== Proteome of mouse N9 microglial cells exposed to SOD1-G93A astrocyte secretome (1 to 210 of 6322) ==

N9 is an immortalized mouse microglial cell line. Here the cells were incubated for 24 hours with conditioned medium (secretome) from cultured cortical astrocytes of SOD1-G93A mice, a model of amyotrophic lateral sclerosis (ALS). Secretome contains soluble factors and small extracellular vesicles that can carry microRNAs such as miR-146a, which the study examined as a regulator of inflammation.

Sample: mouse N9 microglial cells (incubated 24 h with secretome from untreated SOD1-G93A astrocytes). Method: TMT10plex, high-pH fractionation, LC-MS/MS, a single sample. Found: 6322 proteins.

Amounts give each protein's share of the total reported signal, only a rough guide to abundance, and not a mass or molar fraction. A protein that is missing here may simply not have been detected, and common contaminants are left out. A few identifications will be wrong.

rank	symbol	abundance (%)
1	Pkm	0.37
2	Ncl	0.3
3	Eno1	0.3
4	Dync1h1	0.29
5	Fasn	0.27
6	Eef2	0.26
7	Hsp90b1	0.25
8	Plec	0.24
9	Hspa5	0.22
10	LDHA	0.22
11	Tln1	0.22
12	Lcp1	0.21
13	P4hb	0.2
14	Hspa8	0.2
15	Mdh2	0.2
16	Ptpn6	0.2
17	Hspa9	0.19
18	Pgk1	0.18
19	MACF1	0.18
20	Ranbp2	0.18
21	Vps13c	0.18
22	Lrpprc	0.18
23	Fabp5	0.17
24	Eprs1	0.16
25	Atp5f1a	0.16
26	Hsp90ab1	0.15
27	Cct5	0.15
28	Lgals3	0.15
29	Parp1	0.15
30	Ppia	0.15
31	Por	0.14
32	Tkt	0.14
33	Vim	0.14
34	Rnf213	0.14
35	CALR	0.14
36	Pitrm1	0.14
37	Pdia3	0.14
38	RPL4	0.13
39	Mcm6	0.13
40	Tpr	0.13
41	Ptprc	0.13
42	FLNA	0.13
43	HSPA4	0.13
44	Pgd	0.13
45	Hk2	0.13
46	Hsp90aa1	0.13
47	Iqgap1	0.13
48	Rpl3	0.13
49	Ddx21	0.12
50	Snrnp200	0.12
51	Rps4x	0.12
52	Got2	0.12
53	Anpep	0.12
54	LRP1	0.12
55	Cct3	0.12
56	Cct8	0.12
57	Gpi	0.12
58	Prdx1	0.12
59	Prpf8	0.12
60	Eef1a1	0.12
61	Rpl5	0.12
62	Pdcd11	0.12
63	Pcna	0.12
64	HDLBP	0.12
65	Hnrnpu	0.12
66	Snd1	0.12
67	Rps3	0.12
68	Cad	0.11
69	Eif3a	0.11
70	Gusb	0.11
71	IMMT	0.11
72	UTP20	0.11
73	Pa2g4	0.11
74	MYBBP1A	0.11
75	CLTC	0.11
76	Hnrnpa2b1	0.11
77	Rps3a	0.11
78	Iars1	0.11
79	EEF1G	0.11
80	Vcp	0.11
81	Tagln2	0.11
82	Lars1	0.11
83	Ubr4	0.11
84	AHNAK	0.11
85	Canx	0.1
86	Fkbp4	0.1
87	Hspd1	0.1
88	Rps9	0.1
89	Copa	0.1
90	Cap1	0.1
91	Gcn1	0.1
92	HEATR1	0.1
93	Tpi1	0.1
94	Aars1	0.1
95	NUP205	0.1
96	Smc2	0.1
97	Stip1	0.1
98	CCT7	0.099
99	Trap1	0.099
100	Gars1	0.099
101	Naa25	0.098
102	Myof	0.098
103	Anxa4	0.097
104	Arpc2	0.096
105	Dnmt1	0.096
106	Atp6v1a	0.096
107	Arhgdia	0.096
108	Sgpl1	0.095
109	Taldo1	0.095
110	TCIRG1	0.095
111	Ddb1	0.094
112	VAV1	0.094
113	Rars1	0.093
114	ACLY	0.093
115	Hk3	0.093
116	Eif3b	0.093
117	Nsun2	0.092
118	CAPG	0.092
119	Atp6v1b2	0.092
120	Rab7a	0.092
121	Phb2	0.092
122	Dars1	0.092
123	G6PDX	0.092
124	Impdh2	0.091
125	Plcg2	0.091
126	Tomm70	0.091
127	Top1	0.09
128	E9Q070	0.09
129	Erp29	0.089
130	PDIA4	0.089
131	Gart	0.089
132	Gpnmb	0.089
133	Rpn1	0.089
134	DHX9	0.088
135	Pla2g4a	0.088
136	SUPT16	0.088
137	Acaca	0.087
138	RPS16	0.087
139	Nckap1l	0.087
140	Cct6a	0.087
141	PREP	0.087
142	Rack1	0.086
143	Coro1a	0.086
144	Cct4	0.085
145	Nup93	0.085
146	Casp1	0.084
147	Aldh2	0.084
148	Phgdh	0.084
149	Hist2h4	0.084
150	Slc25a5	0.084
151	Sf3b3	0.084
152	Shmt2	0.083
153	Smc1a	0.083
154	Cand1	0.082
155	Dock2	0.082
156	Serpinb6a	0.082
157	ASPH	0.082
158	Atp5f1b	0.081
159	Afg3l2	0.081
160	IDE	0.081
161	USP9X	0.081
162	Idh1	0.081
163	Lgals1	0.081
164	ALDOA	0.081
165	Atp6v1e1	0.081
166	Eea1	0.081
167	Akr1b1	0.081
168	Ahcy	0.08
169	Rpl13a	0.08
170	Top2a	0.08
171	Mtrex	0.079
172	Mcm2	0.079
173	Ncf2	0.078
174	Phb1	0.078
175	PSMD2	0.078
176	Aco2	0.077
177	Lmna	0.076
178	CHD4	0.076
179	CSDE1	0.076
180	Atp6v1c1	0.076
181	Rpl21	0.076
182	Anxa2	0.075
183	MDN1	0.075
184	PDIA6	0.075
185	Ahsa1	0.075
186	Ctsk	0.075
187	Ecpas	0.075
188	NAA15	0.074
189	Hnrnpf	0.074
190	Cse1l	0.074
191	Hyou1	0.074
192	Fh	0.074
193	Cndp2	0.074
194	VARS	0.073
195	Mcm4	0.073
196	Rpl8	0.073
197	GLG1	0.073
198	Ganab	0.073
199	Kpnb1	0.073
200	ANXA6	0.073
201	Eno3	0.072
202	SMC3	0.072
203	TFRC	0.072
204	OSBPL8	0.072
205	UBA1	0.072
206	Rpl14	0.072
207	ACTN4	0.072
208	Msn	0.072
209	Iars2	0.072
210	Rcc2	0.072

Immune-cell proteins rank high, including the leukocyte phosphatase CD45 (Ptprc), the phosphatase SHP-1 (Ptpn6), L-plastin (Lcp1) and galectin-3. Glycolytic enzymes, ER chaperones and the replication licensing factor MCM6 are also prominent, as expected for a proliferating cell line.